CHLRE_12g528750v5, Uncharacterized protein, Chlamydomonas reinhardtii

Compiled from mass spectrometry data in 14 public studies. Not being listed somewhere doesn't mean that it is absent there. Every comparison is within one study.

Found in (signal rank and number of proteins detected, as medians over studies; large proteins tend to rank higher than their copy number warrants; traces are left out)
* cultured cells: rank 300 of 2600 (11 studies, middle half 190 to 360)

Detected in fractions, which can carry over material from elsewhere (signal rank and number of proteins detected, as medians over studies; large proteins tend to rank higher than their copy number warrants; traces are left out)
* cultured cells, nucleus: rank 90 of 460 (1 study)
* cultured cells, thylakoids: rank 380 of 2200 (1 study)
* cultured cells, membranes: rank 370 of 1800 (1 study)

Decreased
* very low CO2 (24 h) vs high CO2, in wild type — Chlamydomonas reinhardtii CC-4349 cells grown photoautotrophically — 2x (n=6)